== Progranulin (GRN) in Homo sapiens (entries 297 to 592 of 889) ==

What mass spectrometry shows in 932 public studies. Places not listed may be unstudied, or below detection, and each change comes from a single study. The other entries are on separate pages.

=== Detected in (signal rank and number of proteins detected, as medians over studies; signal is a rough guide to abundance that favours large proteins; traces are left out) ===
OVCAR-8 cells [#1900 of 4400 (2 studies, 1400 to 2400)]
MFM223 and MDA-MB-231 cells [#2400 of 6900 (1 study)]
paraganglioma [#1700 of 3500 (1 study)]
HMC3 cells [#2600 of 8100 (2 studies, 340 to 4900)]
SW1990 cells [#2400 of 7000 (1 study)]
HSC-6 cells [#1700 of 3200 (1 study)]
D283 Med cells [#2800 of 9600 (1 study)]
dermal lymphatic endothelial cells [#2000 of 4600 (1 study)]
carotid artery [#1400 of 2200 (1 study)]
medulloblastoma [#2500 of 7200 (1 study)]
NCI-H660 cells [#2900 of 9500 (1 study)]
Calu-3 cells (Homo sapiens with Severe acute respiratory syndrome coronavirus 2) [#2600 of 7500 (2 studies, 2100 to 3000)]
pericytes [#2400 of 6500 (1 study)]
Caco-2 cells [#2400 of 6800 (3 studies, 2100 to 2500)]
BEAS-2B cells [#2100 of 5100 (2 studies, 1200 to 3000)]
Ishikawa cells [#2200 of 5400 (2 studies, 2100 to 2200)]
mesenchymal stem cells [#2500 of 6900 (2 studies, 1700 to 3200)]
oral squamous cell carcinoma [#2000 of 4600 (1 study)]
SK-N-SH cells (Homo sapiens with Japanese encephalitis virus) [#1700 of 3200 (1 study)]
Ewing sarcoma cells [#2600 of 7300 (1 study)]
pancreatic neuroendocrine neoplasm [#2500 of 7000 (1 study)]
metastatic tumor [#1400 of 2100 (1 study)]
HLE-B3 cells [#2000 of 4600 (1 study)]
U2OS cells [#2400 of 6600 (9 studies, middle half 1800 to 3200)]
ovary [#1400 of 2300 (1 study)]
HK-2 cells (Homo sapiens with Severe acute respiratory syndrome coronavirus 2) [#2000 of 4300 (1 study)]
H1944 cells [#1600 of 2700 (1 study)]
cardiac microtissue [#1800 of 3300 (1 study)]
epithelium overlying fibroblastic foci [#1600 of 2500 (1 study)]
induced pluripotent stem cells [#2700 of 7700 (9 studies, middle half 2500 to 3000)]
prostate cancer cells [#2600 of 7100 (3 studies, 140 to 5700)]
MIA PaCa-2 cells [#2200 of 5200 (9 studies, middle half 2000 to 2600)]
SF188 cells [#1600 of 2800 (1 study)]
DLD-1 cells [#1900 of 3800 (6 studies, 920 to 3300)]
cancer-associated fibroblasts [#2600 of 6700 (2 studies, 1900 to 3200)]
nasal mucosa [#2000 of 4000 (1 study)]
astrocytes (Homo sapiens with Human immunodeficiency virus 1 with Severe acute respiratory syndrome coronavirus 2) [#2400 of 5600 (1 study)]
U1 cells (Homo sapiens with Human immunodeficiency virus 1) [#2500 of 6400 (1 study)]
cancer cell lines [#2600 of 6900 (2 studies, 1700 to 3500)]
GAMG cells [#2600 of 6600 (1 study)]
DKFZ-BT66 cells [#2400 of 5700 (1 study)]
WI-38 cells [#1600 of 2500 (1 study)]
HEL92.1.7 cells [#2500 of 5800 (1 study)]
kidney organoids [#2000 of 3800 (2 studies, 1600 to 2400)]
embryoid bodies [#2700 of 7200 (1 study)]
peripheral blood leukocytes [#2100 of 4100 (1 study)]
BT-20 cells [#2900 of 8100 (1 study)]
HCCLM3 cells [#2500 of 5800 (1 study)]
CA1 region of hippocampus [#2400 of 5300 (1 study)]
UPMD2 cells [#1800 of 3200 (1 study)]
MOLT-16 cells [#1900 of 3400 (1 study)]
BT-474 cells [#2900 of 8000 (2 studies, 2500 to 3400)]
thrombus [#1600 of 2300 (1 study)]
thoracic aorta [#2700 of 6800 (1 study)]
RPMI-8226 cells [#2300 of 4900 (3 studies, 660 to 4400)]
NCI-H2030 cells [#2500 of 5600 (2 studies, 1700 to 3300)]
intermediate monocytes [#2100 of 4100 (1 study)]
QBI-293 cells [#2800 of 7000 (1 study)]
RPE1 cells [#2200 of 4200 (2 studies, 1100 to 3200)]
T47D cells [#2400 of 5200 (2 studies, 1400 to 3400)]
pancreatic islets [#2300 of 4700 (3 studies, 770 to 3700)]
mammary epithelial and breast cancer cell lines [#2200 of 4300 (1 study)]
92-1 cells [#1800 of 2900 (1 study)]
coronary artery smooth muscle cells [#2100 of 4000 (1 study)]
HCT116 cells [#2600 of 5800 (15 studies, middle half 2000 to 3300)]
UT-7 cells [#2600 of 5900 (1 study)]
jejunal enteroids [#2800 of 6700 (1 study)]
pluripotent stem cells [#2500 of 5600 (1 study)]
AML cells [#2600 of 6000 (3 studies, 1300 to 3300)]
liver [#2500 of 5600 (5 studies, 1200 to 4100)]
LS174T cells [#2300 of 4700 (2 studies, 1000 to 3600)]
astrocytes (Homo sapiens with Severe acute respiratory syndrome coronavirus 2) [#2500 of 5600 (1 study)]
hippocampus [#2300 of 4700 (2 studies, 2100 to 2500)]
germinal vesicle oocytes [#2600 of 6000 (1 study)]
esophageal epithelium [#1700 of 2500 (1 study)]
Ramos cells [#2500 of 5500 (4 studies, 1900 to 4200)]
cardiac organoids [#2400 of 5000 (2 studies, 1700 to 3100)]
A375 cells [#3100 of 8000 (5 studies, 1000 to 5500)]
iPSC-derived astrocytes (Homo sapiens with JC polyomavirus) [#3000 of 7600 (1 study)]
liver spheroids [#2600 of 5900 (1 study)]
iPSC-derived neural cells [#3100 of 8300 (1 study)]
podocytes [#1800 of 2900 (1 study)]
rectal cancer [#2200 of 4000 (1 study)]
N/TERT keratinocytes [#2400 of 4700 (1 study)]
LP-1 cells [#3100 of 8100 (1 study)]
leukemic stem/progenitor cells [#3100 of 7800 (1 study)]
KG-1a cells [#2700 of 6000 (1 study)]
craniopharyngioma [#2100 of 3600 (1 study)]
kidney tubulointerstitium [#2900 of 6800 (1 study)]
KM12C cells [#2900 of 6800 (1 study)]
BLM cells [#3100 of 7700 (1 study)]
Huh7 cells (Homo sapiens with Severe acute respiratory syndrome coronavirus 2) [#3100 of 7600 (1 study)]
HepG2 cells [#3100 of 7800 (12 studies, middle half 2800 to 3500)]
TT cells [#3200 of 8100 (1 study)]
motor cortex [#2000 of 3000 (1 study)]
RC-K8 cells [#3100 of 7800 (1 study)]
293T cells (Homo sapiens with Severe acute respiratory syndrome coronavirus 2) [#3100 of 7600 (1 study)]
pleura [#2600 of 5500 (1 study)]
SiHa cells (Homo sapiens with Human papillomavirus type 16) [#2200 of 3900 (1 study)]
nasal epithelium ALI culture [#2400 of 4300 (1 study)]
KG-1 cells [#2800 of 6000 (1 study)]
SW480 cells [#3000 of 6900 (7 studies, 1500 to 4500)]
SK-MEL-239 cells [#2500 of 4700 (1 study)]
AC16 cells (Homo sapiens with Severe acute respiratory syndrome coronavirus 2) [#2400 of 4400 (1 study)]
skin-derived mast cells [#2300 of 4100 (1 study)]
hepatocyte spheroids [#2200 of 3700 (1 study)]
dermal microvascular endothelial cells [#3000 of 6700 (2 studies, 2700 to 3200)]
HSB-2 cells [#2100 of 3300 (1 study)]
meibomian gland carcinoma cells [#2200 of 3800 (1 study)]
AML blasts [#2800 of 5800 (2 studies, 1900 to 3700)]
ileum [#2200 of 3500 (1 study)]
sperm [#2600 of 5000 (3 studies, 1200 to 4700)]
LOUCY cells [#2200 of 3600 (1 study)]
IMR-90 cells [#3200 of 7500 (1 study)]
right atrium [#2700 of 5200 (2 studies, 2300 to 3200)]
hTERT RPE-1 cells [#3300 of 7800 (2 studies, 2800 to 3800)]
OVCAR-3 cells [#3200 of 7300 (3 studies, 780 to 4800)]
ovarian clear cell carcinoma cells [#2900 of 6100 (1 study)]
osteoblasts [#3200 of 7100 (1 study)]
A549 cells (Homo sapiens with Simian adenovirus Y25 with Severe acute respiratory syndrome coronavirus 2) [#3000 of 6400 (1 study)]
Flp-In T-REx 293 cells [#3500 of 8300 (1 study)]
colon submucosa/wall [#2100 of 3000 (1 study)]
nasal epithelium ALI culture (Homo sapiens with Severe acute respiratory syndrome coronavirus 2) [#2500 of 4300 (1 study)]
left atrium [#2800 of 5300 (1 study)]
HaCaT cells [#3000 of 6200 (4 studies, 920 to 5800)]
SK-N-SH cells (Homo sapiens with West Nile virus) [#2200 of 3200 (1 study)]
SK-HEP-1 cells [#2300 of 3600 (1 study)]
cerebral organoids [#2700 of 5100 (4 studies, 1100 to 4900)]
colorectal tumor [#2400 of 4000 (5 studies, 1100 to 6400)]
KBM-7 cells [#3300 of 7500 (1 study)]
MCF10A cells [#3200 of 6800 (6 studies, 940 to 5300)]
PeTa cells [#2300 of 3700 (1 study)]
neural progenitor cells [#3400 of 7500 (2 studies, 2500 to 4200)]
Merkel cell carcinoma xenograft tumor (Homo sapiens with Mus musculus) [#4000 of 11000 (1 study)]
interventricular septum [#2900 of 5400 (1 study)]
LNCaP cells [#2300 of 3400 (3 studies, 1500 to 4400)]
induced neurons [#3100 of 6200 (3 studies, 2000 to 5100)]
A549 cells [#3100 of 6500 (22 studies, middle half 2100 to 4700)]
perirhinal cortex [#2700 of 4900 (1 study)]
KM12SM cells [#3200 of 6700 (1 study)]
MCF7-TR cells [#2200 of 3100 (1 study)]
ovarian carcinoma [#2600 of 4400 (1 study)]
P12-ICHIKAWA cells [#2300 of 3300 (1 study)]
RKO cells [#3400 of 7100 (2 studies, 2900 to 3800)]
ALL-SIL cells [#2300 of 3300 (1 study)]
Huh7 cells (Homo sapiens with SARS coronavirus) [#3200 of 6500 (1 study)]
GP2d cells [#3300 of 6700 (1 study)]
H9 embryonic stem cells [#2700 of 4600 (1 study)]
frontal cortex [#2900 of 5300 (2 studies, 1700 to 4200)]
CCRF-CEM cells [#2400 of 3600 (1 study)]
SK-N-BE(2) cells (Homo sapiens with Human alphaherpesvirus 3) [#3000 of 5600 (1 study)]
HEK293T cells [#3200 of 6100 (14 studies, middle half 2300 to 4300)]
Huh7 cells [#3500 of 7500 (8 studies, middle half 3100 to 4200)]
A2780 cells [#3500 of 7300 (1 study)]
K562 cells [#3400 of 7000 (11 studies, middle half 2600 to 3800)]
entorhinal cortex [#2800 of 4800 (1 study)]
colorectal cancer organoids [#3300 of 6400 (1 study)]
MEG-01 cells [#3500 of 7300 (2 studies, 1800 to 5200)]
cerebral cortex [#3100 of 5500 (2 studies, 2700 to 3400)]
aortic smooth muscle cells [#3000 of 5300 (1 study)]
choroid plexus organoids [#3300 of 6300 (1 study)]
HFF-1 cells (Homo sapiens with Human betaherpesvirus 5) [#3000 of 5100 (1 study)]
skin fibroblasts [#2700 of 4100 (5 studies, 1300 to 2900)]
lung tumor [#3400 of 6600 (3 studies, 1200 to 3900)]
WaGa cells (Homo sapiens with Merkel cell polyomavirus) [#2700 of 4200 (1 study)]
fibroblasts (Homo sapiens with human cytomegalovirus) [#3400 of 6600 (1 study)]
LM3 cells [#3100 of 5300 (1 study)]
iPSC-derived neuronal cells [#3700 of 7600 (1 study)]
intracellular in epithelial cells (Pseudomonas aeruginosa with Homo sapiens) [#2800 of 4200 (1 study)]
left ventricle [#3100 of 5000 (3 studies, 2000 to 4000)]
monocyte-derived mature dendritic cells [#2700 of 3900 (1 study)]
breast tumor [#2900 of 4500 (2 studies, 1300 to 4500)]
22Rv1 cells [#3600 of 6700 (3 studies, 2400 to 4100)]
SK-N-BE(2) cells [#3500 of 6600 (2 studies, 2600 to 4400)]
A549 cells (Homo sapiens with Influenza A virus) [#4100 of 8800 (2 studies, 2800 to 5400)]
urinary bladder [#3000 of 4600 (1 study)]
NCI-H929 cells [#4100 of 8500 (1 study)]
KM12 cells [#3300 of 5500 (2 studies, 2600 to 4000)]
embryonic stem cells [#3800 of 7200 (5 studies, 2500 to 5100)]
heart [#3000 of 4300 (2 studies, 2800 to 3100)]
pancreatic stroma [#3300 of 5300 (1 study)]
PEO1 cells [#3600 of 6300 (1 study)]
adrenal gland [#3600 of 6300 (1 study)]
breast [#3500 of 5900 (1 study)]
BT-549 cells [#3900 of 7200 (2 studies, 2700 to 5100)]
KM12L4a cells [#3500 of 5600 (1 study)]
SU.86.86 cells [#4100 of 7900 (1 study)]
glioblastoma cells [#3800 of 6900 (2 studies, 1700 to 5900)]
DKFZ-BT40 cells [#3500 of 5600 (1 study)]
SK-N-BE(2)-C cells [#3200 of 4700 (1 study)]
pancreatic cancer cells [#3900 of 7000 (2 studies, 3800 to 4100)]
KMS-34 cells [#3200 of 4700 (1 study)]
OECM-1 cells [#3800 of 6700 (1 study)]
RD cells [#4100 of 7700 (2 studies, 1900 to 6300)]
iPS cells [#4000 of 7100 (2 studies, 2700 to 5300)]
cultured cancer cells [#4400 of 8300 (1 study)]
RCC4 cells [#3800 of 6300 (1 study)]
OV231 cells [#4000 of 7200 (1 study)]
Jurkat cells [#4200 of 7600 (6 studies, 2300 to 6200)]
stem cell-derived islets [#3300 of 4700 (1 study)]
HAP1 cells [#4100 of 7400 (6 studies, 2700 to 5500)]
CD4+CCR6- T cells [#3400 of 5000 (1 study)]
JeKo-1 cells [#3600 of 5500 (1 study)]
metastatic pancreatic ductal adenocarcinoma tumor [#4000 of 7000 (1 study)]
iPSC-derived midbrain progenitor cells [#4000 of 6700 (1 study)]
LM2 cells [#4200 of 7400 (1 study)]
THP-1 macrophages (Homo sapiens with Vaccinia virus) [#4200 of 7200 (1 study)]
SW620 cells [#4100 of 6800 (3 studies, 1000 to 5000)]
enteroids [#3900 of 6300 (1 study)]
1321N1 cells [#5200 of 11000 (1 study)]
A549 cells (Homo sapiens with Human adenovirus C serotype 5) [#3800 of 5600 (1 study)]
SUM159PT cells [#4300 of 7200 (1 study)]
exocrine pancreas [#4200 of 6700 (1 study)]
prostate cancer organoids [#4300 of 7100 (1 study)]
jejunal mucosa [#4100 of 6400 (1 study)]
differentiated neural progenitor cells [#4000 of 5900 (1 study)]
VL-17A cells [#4100 of 6100 (1 study)]
jejunal enterocytes [#4200 of 6200 (1 study)]
SET-2 cells [#4100 of 5900 (1 study)]
patient-derived tumoroids [#4400 of 6600 (1 study)]
CD4+ T cells [#4800 of 7700 (2 studies, 4500 to 5100)]
white matter [#4600 of 6900 (1 study)]
NALM-6 cells [#5000 of 8100 (1 study)]
LS1034 cells [#4900 of 7900 (1 study)]
Huh7 cells (Homo sapiens with MERS coronavirus) [#4600 of 6900 (1 study)]
osteosarcoma cells [#4700 of 7100 (1 study)]
placenta barrier model [#4700 of 7000 (1 study)]
NCI-H1568 cells [#4700 of 7200 (1 study)]
iPSC-derived dopaminergic neurons [#5300 of 8800 (1 study)]
lymphoma cell lines [#5500 of 9100 (1 study)]
trophectoderm-like cells [#5400 of 8600 (1 study)]
glioma stem cells [#5400 of 8500 (2 studies, 4400 to 6400)]
colon organoids [#5100 of 7500 (1 study)]
WM239A cells [#5000 of 7200 (1 study)]
OPM-2 cells [#5600 of 8100 (1 study)]
T-REx-293 cells [#5900 of 8900 (1 study)]
SW1463 cells [#6000 of 8600 (1 study)]

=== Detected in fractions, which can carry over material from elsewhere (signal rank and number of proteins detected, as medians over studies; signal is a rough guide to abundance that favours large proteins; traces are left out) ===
BxPC-3 cells, culture medium [#18 of 2600 (1 study)]
MDA-MB-231 cells, perchloric acid-soluble fraction [#19 of 540 (1 study)]
pancreatic cells, culture medium [#27 of 370 (1 study)]
lung, insoluble fraction [#53 of 1400 (1 study)]
NB-19 cells, culture medium [#41 of 750 (1 study)]
neutrophils, neutrophil extracellular traps [#39 of 640 (1 study)]
HT-29 cells, culture medium [#72 of 2200 (1 study)]
circulating angiogenic cells, culture medium [#52 of 1100 (1 study)]
MIA PaCa-2 cells, culture medium [#90 of 2500 (3 studies, 63 to 290)]
MCF-7 cells, culture medium [#52 of 580 (1 study)]
HNSCC cell lines, culture medium [#120 of 3000 (1 study)]
brain microvascular endothelial cells, extracellular vesicles [#110 of 2200 (2 studies, 81 to 130)]
AsPC-1 cells, culture medium [#92 of 1300 (1 study)]
coronary artery endothelial cells, nucleus [#86 of 1200 (1 study)]
keratinocytes, culture medium [#100 of 1600 (1 study)]
Kelly cells, culture medium [#72 of 690 (1 study)]
WI-26 fibroblasts, culture medium [#130 of 2000 (1 study)]
colorectal cancer cell lines, culture medium [#190 of 4100 (1 study)]
LN-308 cells, culture medium [#99 of 1100 (1 study)]
HCT116 cells, membranes [#190 of 3800 (1 study)]
U937-derived macrophages, culture medium [#41 of 180 (1 study)]
HT-29 cells, extracellular vesicles [#160 of 2300 (1 study)]
SW1573 cells, culture medium [#100 of 970 (1 study)]
HS-5 cells, culture medium [#140 of 1900 (1 study)]
COLO 205 cells, culture medium [#160 of 2200 (1 study)]
LoVo cells, culture medium [#150 of 2100 (1 study)]
H1975 cells, culture medium [#120 of 1200 (1 study)]
A549 cells, culture medium [#130 of 1400 (3 studies, 43 to 320)]
glioblastoma cells, culture medium [#170 of 2400 (1 study)]
MDA-MB-231 cells, culture medium [#200 of 2700 (3 studies, 70 to 210)]
LS1034 cells, culture medium [#300 of 5700 (1 study)]
Capan-2 cells, culture medium [#94 of 560 (1 study)]
KM12L4a cells, culture medium [#220 of 2700 (1 study)]
Caco-2 cells, culture medium [#200 of 2200 (1 study)]
HaCaT cells, culture medium [#150 of 1100 (3 studies, 140 to 300)]
engineered vascular tissue, ECM-enriched extract (guanidine) [#400 of 7800 (1 study)]
engineered vascular tissue, soluble extract [#410 of 8100 (1 study)]
HPDE cells, culture medium [#210 of 2000 (1 study)]
fibroblasts, culture medium [#97 of 400 (1 study)]
adipose-derived mesenchymal stem cells, culture medium [#80 of 270 (1 study)]
dental calculus, insoluble fraction (microbial community with Homo sapiens) [#86 of 290 (1 study)]
A431 cells, culture medium [#180 of 1100 (1 study)]
ASC52telo cells, extracellular vesicles [#330 of 3700 (1 study)]
SUIT-2 cells, culture medium [#240 of 1900 (1 study)]
SW480 cells, culture medium [#340 of 3700 (2 studies, 250 to 420)]
RKO cells, culture medium [#270 of 2200 (1 study)]
pancreatic ductal adenocarcinoma cells, secretome [#320 of 3100 (1 study)]
ARPE-19 cells, early endosomes [#290 of 2600 (1 study)]
myotubes, culture medium [#290 of 2500 (1 study)]
H2228 cells, culture medium [#210 of 1300 (1 study)]
HPDE H6c7 cells, culture medium [#140 of 510 (1 study)]
HUVEC, culture medium [#350 of 3100 (1 study)]
MDA-MB-231 cells, extracellular vesicles [#270 of 1800 (2 studies, 46 to 500)]
appendix, lysosome-enriched fraction [#300 of 2100 (1 study)]
A549 cells, early endosomes (Homo sapiens with Influenza A virus) [#560 of 7400 (1 study)]
HCT116 cells, culture medium [#320 of 2400 (1 study)]
blood plasma, perchloric acid-soluble fraction [#170 of 660 (1 study)]
HEK293 cells, culture medium [#300 of 1900 (2 studies, 200 to 400)]
ARPE-19 cells, late endosomes [#340 of 2400 (1 study)]